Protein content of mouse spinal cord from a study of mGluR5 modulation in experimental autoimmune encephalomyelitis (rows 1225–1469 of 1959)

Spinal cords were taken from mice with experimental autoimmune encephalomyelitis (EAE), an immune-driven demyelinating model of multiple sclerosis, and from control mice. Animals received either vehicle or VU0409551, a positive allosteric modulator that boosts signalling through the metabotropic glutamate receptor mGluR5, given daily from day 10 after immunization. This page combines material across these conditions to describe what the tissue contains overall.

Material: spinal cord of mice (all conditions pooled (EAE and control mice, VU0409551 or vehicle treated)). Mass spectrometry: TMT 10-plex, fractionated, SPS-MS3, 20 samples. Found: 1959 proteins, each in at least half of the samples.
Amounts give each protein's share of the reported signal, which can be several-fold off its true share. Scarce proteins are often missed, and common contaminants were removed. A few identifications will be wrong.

{"Gene": "Cmtm5", "Amount (ppm)": 52, "Detected in": "20/20"}
{"Gene": "Pfas", "Amount (ppm)": 52, "Detected in": "20/20"}
{"Gene": "Kcna2", "Amount (ppm)": 52, "Detected in": "20/20"}
{"Gene": "Pdpr", "Amount (ppm)": 52, "Detected in": "20/20"}
{"Gene": "Clasp1", "Amount (ppm)": 51, "Detected in": "20/20"}
{"Gene": "Slc25a22", "Amount (ppm)": 51, "Detected in": "20/20"}
{"Gene": "Iars2", "Amount (ppm)": 51, "Detected in": "20/20"}
{"Gene": "Gps1", "Amount (ppm)": 51, "Detected in": "20/20"}
{"Gene": "Tpm4", "Amount (ppm)": 51, "Detected in": "20/20"}
{"Gene": "Bag6", "Amount (ppm)": 51, "Detected in": "20/20"}
{"Gene": "Cse1l", "Amount (ppm)": 51, "Detected in": "10/20"}
{"Gene": "Sec23a", "Amount (ppm)": 51, "Detected in": "20/20"}
{"Gene": "Abcb9", "Amount (ppm)": 51, "Detected in": "20/20"}
{"Gene": "Ist1", "Amount (ppm)": 51, "Detected in": "10/20"}
{"Gene": "Alg2", "Amount (ppm)": 50, "Detected in": "20/20"}
{"Gene": "Diras2", "Amount (ppm)": 50, "Detected in": "20/20"}
{"Gene": "Tsc22d2/Tsc22d1", "Amount (ppm)": 50, "Detected in": "20/20"}
{"Gene": "Cit", "Amount (ppm)": 50, "Detected in": "20/20"}
{"Gene": "Diaph3", "Amount (ppm)": 50, "Detected in": "20/20"}
{"Gene": "Ndufb9", "Amount (ppm)": 50, "Detected in": "20/20"}
{"Gene": "Trim3", "Amount (ppm)": 49, "Detected in": "20/20"}
{"Gene": "Mars1", "Amount (ppm)": 49, "Detected in": "20/20"}
{"Gene": "Acyp2", "Amount (ppm)": 49, "Detected in": "20/20"}
{"Gene": "Srgap3/Srgap1", "Amount (ppm)": 49, "Detected in": "20/20"}
{"Gene": "Rab35", "Amount (ppm)": 49, "Detected in": "20/20"}
{"Gene": "Blmh", "Amount (ppm)": 49, "Detected in": "20/20"}
{"Gene": "Slc38a3", "Amount (ppm)": 49, "Detected in": "20/20"}
{"Gene": "Fkbp8", "Amount (ppm)": 49, "Detected in": "20/20"}
{"Gene": "Gclm", "Amount (ppm)": 48, "Detected in": "20/20"}
{"Gene": "Psmd4", "Amount (ppm)": 48, "Detected in": "20/20"}
{"Gene": "Hapln4", "Amount (ppm)": 48, "Detected in": "20/20"}
{"Gene": "Dlg1", "Amount (ppm)": 48, "Detected in": "20/20"}
{"Gene": "Rab5b", "Amount (ppm)": 48, "Detected in": "20/20"}
{"Gene": "Phf24", "Amount (ppm)": 48, "Detected in": "20/20"}
{"Gene": "Nif3l1", "Amount (ppm)": 48, "Detected in": "20/20"}
{"Gene": "Ruvbl1", "Amount (ppm)": 48, "Detected in": "20/20"}
{"Gene": "Drg2", "Amount (ppm)": 48, "Detected in": "20/20"}
{"Gene": "Asl", "Amount (ppm)": 48, "Detected in": "20/20"}
{"Gene": "Ermp1", "Amount (ppm)": 48, "Detected in": "20/20"}
{"Gene": "Dnaja1", "Amount (ppm)": 48, "Detected in": "20/20"}
{"Gene": "Hmox2", "Amount (ppm)": 47, "Detected in": "20/20"}
{"Gene": "Gnb5", "Amount (ppm)": 47, "Detected in": "20/20"}
{"Gene": "Cul5", "Amount (ppm)": 47, "Detected in": "20/20"}
{"Gene": "Ppp2ca/Ppp2cb", "Amount (ppm)": 47, "Detected in": "20/20"}
{"Gene": "Cavin1", "Amount (ppm)": 47, "Detected in": "20/20"}
{"Gene": "Trim28", "Amount (ppm)": 47, "Detected in": "20/20"}
{"Gene": "Mvp", "Amount (ppm)": 47, "Detected in": "20/20"}
{"Gene": "Slc6a9", "Amount (ppm)": 47, "Detected in": "20/20"}
{"Gene": "Hspa1a/Hspa1b", "Amount (ppm)": 47, "Detected in": "20/20"}
{"Gene": "Mapk8ip3", "Amount (ppm)": 46, "Detected in": "20/20"}
{"Gene": "Hspg2", "Amount (ppm)": 46, "Detected in": "20/20"}
{"Gene": "Cyb5a", "Amount (ppm)": 46, "Detected in": "20/20"}
{"Gene": "Dffa", "Amount (ppm)": 46, "Detected in": "20/20"}
{"Gene": "Smap2", "Amount (ppm)": 46, "Detected in": "20/20"}
{"Gene": "Nrxn3", "Amount (ppm)": 46, "Detected in": "20/20"}
{"Gene": "Pdk3", "Amount (ppm)": 46, "Detected in": "20/20"}
{"Gene": "Add3", "Amount (ppm)": 46, "Detected in": "20/20"}
{"Gene": "Snx6", "Amount (ppm)": 46, "Detected in": "20/20"}
{"Gene": "Pfdn5", "Amount (ppm)": 46, "Detected in": "20/20"}
{"Gene": "Itih3", "Amount (ppm)": 46, "Detected in": "20/20"}
{"Gene": "Tmem11", "Amount (ppm)": 46, "Detected in": "20/20"}
{"Gene": "Tmx3", "Amount (ppm)": 45, "Detected in": "20/20"}
{"Gene": "Pafah1b2", "Amount (ppm)": 45, "Detected in": "20/20"}
{"Gene": "Pdcd6", "Amount (ppm)": 45, "Detected in": "10/20"}
{"Gene": "Ptbp1", "Amount (ppm)": 45, "Detected in": "20/20"}
{"Gene": "Dst", "Amount (ppm)": 45, "Detected in": "20/20"}
{"Gene": "Sh3bgrl2", "Amount (ppm)": 44, "Detected in": "20/20"}
{"Gene": "Dcn", "Amount (ppm)": 44, "Detected in": "20/20"}
{"Gene": "Arfgap1", "Amount (ppm)": 44, "Detected in": "20/20"}
{"Gene": "Nf1", "Amount (ppm)": 44, "Detected in": "20/20"}
{"Gene": "Puf60", "Amount (ppm)": 44, "Detected in": "20/20"}
{"Gene": "Arhgap1", "Amount (ppm)": 44, "Detected in": "20/20"}
{"Gene": "Tpmt", "Amount (ppm)": 44, "Detected in": "20/20"}
{"Gene": "Srsf4", "Amount (ppm)": 44, "Detected in": "20/20"}
{"Gene": "Map2k6", "Amount (ppm)": 44, "Detected in": "20/20"}
{"Gene": "H1-1", "Amount (ppm)": 43, "Detected in": "20/20"}
{"Gene": "Acad8", "Amount (ppm)": 43, "Detected in": "20/20"}
{"Gene": "Nfs1", "Amount (ppm)": 43, "Detected in": "20/20"}
{"Gene": "Mras", "Amount (ppm)": 43, "Detected in": "20/20"}
{"Gene": "Hpca", "Amount (ppm)": 43, "Detected in": "20/20"}
{"Gene": "Reep1", "Amount (ppm)": 42, "Detected in": "10/20"}
{"Gene": "Rabggta", "Amount (ppm)": 42, "Detected in": "20/20"}
{"Gene": "Limk1", "Amount (ppm)": 41, "Detected in": "20/20"}
{"Gene": "Uchl5", "Amount (ppm)": 41, "Detected in": "20/20"}
{"Gene": "Gys1", "Amount (ppm)": 41, "Detected in": "20/20"}
{"Gene": "Camkk1", "Amount (ppm)": 41, "Detected in": "20/20"}
{"Gene": "Ppif", "Amount (ppm)": 41, "Detected in": "20/20"}
{"Gene": "Lamb2", "Amount (ppm)": 41, "Detected in": "20/20"}
{"Gene": "Serpina1b", "Amount (ppm)": 41, "Detected in": "20/20"}
{"Gene": "Rab11fip5", "Amount (ppm)": 41, "Detected in": "20/20"}
{"Gene": "Gsk3a", "Amount (ppm)": 41, "Detected in": "20/20"}
{"Gene": "Dnajb4", "Amount (ppm)": 41, "Detected in": "20/20"}
{"Gene": "Copz1", "Amount (ppm)": 41, "Detected in": "20/20"}
{"Gene": "Sh3bgrl3", "Amount (ppm)": 41, "Detected in": "20/20"}
{"Gene": "Khdrbs1", "Amount (ppm)": 41, "Detected in": "20/20"}
{"Gene": "Sacs", "Amount (ppm)": 40, "Detected in": "20/20"}
{"Gene": "Nceh1", "Amount (ppm)": 40, "Detected in": "20/20"}
{"Gene": "Lgi2", "Amount (ppm)": 40, "Detected in": "20/20"}
{"Gene": "Myh4", "Amount (ppm)": 40, "Detected in": "20/20"}
{"Gene": "Dhrs4", "Amount (ppm)": 40, "Detected in": "20/20"}
{"Gene": "Xpo1", "Amount (ppm)": 40, "Detected in": "20/20"}
{"Gene": "Wbp2", "Amount (ppm)": 40, "Detected in": "20/20"}
{"Gene": "Ndufaf2", "Amount (ppm)": 40, "Detected in": "20/20"}
{"Gene": "Ptgr3", "Amount (ppm)": 39, "Detected in": "20/20"}
{"Gene": "Actr10", "Amount (ppm)": 39, "Detected in": "20/20"}
{"Gene": "Arrb1", "Amount (ppm)": 39, "Detected in": "20/20"}
{"Gene": "Fnbp1", "Amount (ppm)": 39, "Detected in": "20/20"}
{"Gene": "Aldh4a1", "Amount (ppm)": 39, "Detected in": "20/20"}
{"Gene": "Cplx2", "Amount (ppm)": 39, "Detected in": "20/20"}
{"Gene": "Apeh", "Amount (ppm)": 39, "Detected in": "20/20"}
{"Gene": "Magi1", "Amount (ppm)": 39, "Detected in": "20/20"}
{"Gene": "Ttll12", "Amount (ppm)": 39, "Detected in": "20/20"}
{"Gene": "Cd9", "Amount (ppm)": 39, "Detected in": "20/20"}
{"Gene": "Tpd52l2", "Amount (ppm)": 39, "Detected in": "20/20"}
{"Gene": "Rpl31", "Amount (ppm)": 38, "Detected in": "10/20"}
{"Gene": "Mcu", "Amount (ppm)": 38, "Detected in": "20/20"}
{"Gene": "Relch", "Amount (ppm)": 38, "Detected in": "20/20"}
{"Gene": "Ppp2r2a", "Amount (ppm)": 38, "Detected in": "20/20"}
{"Gene": "Tardbp", "Amount (ppm)": 38, "Detected in": "10/20"}
{"Gene": "Ttc7b", "Amount (ppm)": 38, "Detected in": "20/20"}
{"Gene": "Sh3gl1", "Amount (ppm)": 38, "Detected in": "20/20"}
{"Gene": "Rab21", "Amount (ppm)": 38, "Detected in": "20/20"}
{"Gene": "Apmap", "Amount (ppm)": 38, "Detected in": "20/20"}
{"Gene": "Map1s", "Amount (ppm)": 38, "Detected in": "20/20"}
{"Gene": "Txn2", "Amount (ppm)": 38, "Detected in": "20/20"}
{"Gene": "Acaca", "Amount (ppm)": 38, "Detected in": "20/20"}
{"Gene": "Set", "Amount (ppm)": 38, "Detected in": "20/20"}
{"Gene": "Ddc", "Amount (ppm)": 38, "Detected in": "20/20"}
{"Gene": "Dpp6", "Amount (ppm)": 38, "Detected in": "20/20"}
{"Gene": "Pmpca", "Amount (ppm)": 37, "Detected in": "20/20"}
{"Gene": "Hsdl1", "Amount (ppm)": 37, "Detected in": "20/20"}
{"Gene": "Pgm3", "Amount (ppm)": 37, "Detected in": "20/20"}
{"Gene": "Cops7a", "Amount (ppm)": 37, "Detected in": "20/20"}
{"Gene": "Cdc42bpa", "Amount (ppm)": 37, "Detected in": "20/20"}
{"Gene": "Cacybp", "Amount (ppm)": 37, "Detected in": "20/20"}
{"Gene": "C1qbp", "Amount (ppm)": 37, "Detected in": "20/20"}
{"Gene": "Hmgcs1", "Amount (ppm)": 37, "Detected in": "20/20"}
{"Gene": "Tapbp", "Amount (ppm)": 37, "Detected in": "20/20"}
{"Gene": "Nf2", "Amount (ppm)": 37, "Detected in": "10/20"}
{"Gene": "Gng4", "Amount (ppm)": 37, "Detected in": "20/20"}
{"Gene": "Rptor", "Amount (ppm)": 36, "Detected in": "20/20"}
{"Gene": "Endog", "Amount (ppm)": 36, "Detected in": "20/20"}
{"Gene": "Ipo5", "Amount (ppm)": 36, "Detected in": "20/20"}
{"Gene": "Aamdc", "Amount (ppm)": 36, "Detected in": "20/20"}
{"Gene": "Pa2g4", "Amount (ppm)": 36, "Detected in": "20/20"}
{"Gene": "Nipsnap1", "Amount (ppm)": 36, "Detected in": "20/20"}
{"Gene": "Fnta", "Amount (ppm)": 36, "Detected in": "20/20"}
{"Gene": "Purb", "Amount (ppm)": 36, "Detected in": "20/20"}
{"Gene": "Asap1", "Amount (ppm)": 36, "Detected in": "20/20"}
{"Gene": "Wdr37", "Amount (ppm)": 35, "Detected in": "20/20"}
{"Gene": "Ctnnd1", "Amount (ppm)": 35, "Detected in": "20/20"}
{"Gene": "Dcps", "Amount (ppm)": 35, "Detected in": "20/20"}
{"Gene": "Aimp1", "Amount (ppm)": 35, "Detected in": "20/20"}
{"Gene": "Lin7c/Lin7a", "Amount (ppm)": 35, "Detected in": "20/20"}
{"Gene": "Prepl", "Amount (ppm)": 35, "Detected in": "20/20"}
{"Gene": "Eif2s2", "Amount (ppm)": 35, "Detected in": "20/20"}
{"Gene": "Arl8a/Arl8b", "Amount (ppm)": 35, "Detected in": "20/20"}
{"Gene": "Nrbp1", "Amount (ppm)": 35, "Detected in": "20/20"}
{"Gene": "Mccc1", "Amount (ppm)": 34, "Detected in": "20/20"}
{"Gene": "Gpx1", "Amount (ppm)": 34, "Detected in": "20/20"}
{"Gene": "Clic1", "Amount (ppm)": 34, "Detected in": "20/20"}
{"Gene": "Dync1i2", "Amount (ppm)": 34, "Detected in": "20/20"}
{"Gene": "Camk1d", "Amount (ppm)": 34, "Detected in": "20/20"}
{"Gene": "Ndufa11", "Amount (ppm)": 34, "Detected in": "20/20"}
{"Gene": "Bola1", "Amount (ppm)": 34, "Detected in": "20/20"}
{"Gene": "Hexb", "Amount (ppm)": 34, "Detected in": "10/20"}
{"Gene": "Brsk1", "Amount (ppm)": 34, "Detected in": "20/20"}
{"Gene": "S100a9", "Amount (ppm)": 34, "Detected in": "20/20"}
{"Gene": "Susd2", "Amount (ppm)": 34, "Detected in": "20/20"}
{"Gene": "Tsn", "Amount (ppm)": 34, "Detected in": "20/20"}
{"Gene": "Ubqln1", "Amount (ppm)": 33, "Detected in": "20/20"}
{"Gene": "Anxa1", "Amount (ppm)": 33, "Detected in": "20/20"}
{"Gene": "Serpina1c/Serpina1a", "Amount (ppm)": 33, "Detected in": "20/20"}
{"Gene": "Lyrm4", "Amount (ppm)": 33, "Detected in": "20/20"}
{"Gene": "Mtfp1", "Amount (ppm)": 33, "Detected in": "20/20"}
{"Gene": "Rogdi", "Amount (ppm)": 33, "Detected in": "20/20"}
{"Gene": "Gdpd1", "Amount (ppm)": 33, "Detected in": "20/20"}
{"Gene": "Cul2", "Amount (ppm)": 33, "Detected in": "20/20"}
{"Gene": "Stxbp5", "Amount (ppm)": 33, "Detected in": "20/20"}
{"Gene": "Rapgef4", "Amount (ppm)": 33, "Detected in": "20/20"}
{"Gene": "Cbx3/Cbx1", "Amount (ppm)": 33, "Detected in": "10/20"}
{"Gene": "Asns", "Amount (ppm)": 33, "Detected in": "20/20"}
{"Gene": "Ciapin1", "Amount (ppm)": 33, "Detected in": "20/20"}
{"Gene": "Dnajb1", "Amount (ppm)": 33, "Detected in": "20/20"}
{"Gene": "Gclc", "Amount (ppm)": 33, "Detected in": "20/20"}
{"Gene": "Rbp1", "Amount (ppm)": 33, "Detected in": "20/20"}
{"Gene": "Rpl17", "Amount (ppm)": 33, "Detected in": "20/20"}
{"Gene": "Iscu", "Amount (ppm)": 33, "Detected in": "20/20"}
{"Gene": "Upf1", "Amount (ppm)": 32, "Detected in": "10/20"}
{"Gene": "Naa15", "Amount (ppm)": 32, "Detected in": "20/20"}
{"Gene": "Wdr47", "Amount (ppm)": 32, "Detected in": "20/20"}
{"Gene": "Mmut", "Amount (ppm)": 32, "Detected in": "20/20"}
{"Gene": "Nid1", "Amount (ppm)": 32, "Detected in": "20/20"}
{"Gene": "Fntb", "Amount (ppm)": 32, "Detected in": "20/20"}
{"Gene": "Mff", "Amount (ppm)": 32, "Detected in": "20/20"}
{"Gene": "Grb2", "Amount (ppm)": 32, "Detected in": "20/20"}
{"Gene": "Serpina3k/Serpina3m", "Amount (ppm)": 32, "Detected in": "20/20"}
{"Gene": "Ube2k", "Amount (ppm)": 32, "Detected in": "20/20"}
{"Gene": "Mtnd1", "Amount (ppm)": 32, "Detected in": "20/20"}
{"Gene": "Cacnb3/Cacnb2/Cacnb1", "Amount (ppm)": 32, "Detected in": "20/20"}
{"Gene": "Cbx5", "Amount (ppm)": 32, "Detected in": "20/20"}
{"Gene": "Gnpda1", "Amount (ppm)": 32, "Detected in": "20/20"}
{"Gene": "Ctsb", "Amount (ppm)": 32, "Detected in": "20/20"}
{"Gene": "Rab5a", "Amount (ppm)": 32, "Detected in": "20/20"}
{"Gene": "Gsr", "Amount (ppm)": 31, "Detected in": "20/20"}
{"Gene": "Trappc3", "Amount (ppm)": 31, "Detected in": "20/20"}
{"Gene": "Ppm1a", "Amount (ppm)": 31, "Detected in": "20/20"}
{"Gene": "Ipo7", "Amount (ppm)": 31, "Detected in": "20/20"}
{"Gene": "Mccc2", "Amount (ppm)": 31, "Detected in": "20/20"}
{"Gene": "Fsd1", "Amount (ppm)": 31, "Detected in": "20/20"}
{"Gene": "Me2", "Amount (ppm)": 31, "Detected in": "20/20"}
{"Gene": "Lamb1", "Amount (ppm)": 31, "Detected in": "20/20"}
{"Gene": "Atg7", "Amount (ppm)": 31, "Detected in": "20/20"}
{"Gene": "F13a1", "Amount (ppm)": 31, "Detected in": "20/20"}
{"Gene": "Sbds", "Amount (ppm)": 31, "Detected in": "20/20"}
{"Gene": "Crat", "Amount (ppm)": 31, "Detected in": "20/20"}
{"Gene": "Nadk2", "Amount (ppm)": 31, "Detected in": "20/20"}
{"Gene": "S100a4", "Amount (ppm)": 31, "Detected in": "20/20"}
{"Gene": "Rplp1", "Amount (ppm)": 31, "Detected in": "20/20"}
{"Gene": "Rpn2", "Amount (ppm)": 30, "Detected in": "20/20"}
{"Gene": "Wasf3", "Amount (ppm)": 30, "Detected in": "20/20"}
{"Gene": "Nans", "Amount (ppm)": 30, "Detected in": "20/20"}
{"Gene": "Brox", "Amount (ppm)": 30, "Detected in": "20/20"}
{"Gene": "Psmd12", "Amount (ppm)": 30, "Detected in": "20/20"}
{"Gene": "Fth1", "Amount (ppm)": 30, "Detected in": "20/20"}
{"Gene": "Scrn3", "Amount (ppm)": 30, "Detected in": "20/20"}
{"Gene": "Ubl4a", "Amount (ppm)": 30, "Detected in": "10/20"}
{"Gene": "Pzp", "Amount (ppm)": 30, "Detected in": "20/20"}
{"Gene": "Pisd", "Amount (ppm)": 30, "Detected in": "20/20"}
{"Gene": "Osbp", "Amount (ppm)": 29, "Detected in": "20/20"}
{"Gene": "Adissp", "Amount (ppm)": 29, "Detected in": "20/20"}
{"Gene": "Mark1", "Amount (ppm)": 29, "Detected in": "10/20"}
{"Gene": "Rnf14", "Amount (ppm)": 29, "Detected in": "20/20"}
{"Gene": "Csnk2a2", "Amount (ppm)": 29, "Detected in": "10/20"}
{"Gene": "Rbm39", "Amount (ppm)": 29, "Detected in": "20/20"}
{"Gene": "Dmac2l", "Amount (ppm)": 29, "Detected in": "20/20"}
{"Gene": "Atp5mf", "Amount (ppm)": 29, "Detected in": "20/20"}
{"Gene": "Sh3glb1", "Amount (ppm)": 29, "Detected in": "20/20"}
{"Gene": "Rbm25", "Amount (ppm)": 29, "Detected in": "20/20"}
{"Gene": "Dnajb2", "Amount (ppm)": 29, "Detected in": "20/20"}
{"Gene": "Syt3", "Amount (ppm)": 29, "Detected in": "10/20"}
{"Gene": "Eci2", "Amount (ppm)": 28, "Detected in": "20/20"}
{"Gene": "Fbxo22", "Amount (ppm)": 28, "Detected in": "10/20"}
{"Gene": "Arf5", "Amount (ppm)": 28, "Detected in": "20/20"}
{"Gene": "Cd47", "Amount (ppm)": 28, "Detected in": "20/20"}